LOC100526964 – Mitochondrial import inner membrane translocase subunit in Glycine max [C6T2W2]

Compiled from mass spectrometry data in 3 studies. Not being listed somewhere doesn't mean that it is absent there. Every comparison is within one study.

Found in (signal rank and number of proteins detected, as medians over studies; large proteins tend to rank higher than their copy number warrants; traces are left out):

  radicle  no. 660 of 3100 (1 study)
  seed  no. 2400 of 3500 (1 study)
  root  no. 3600 of 5500 (1 study)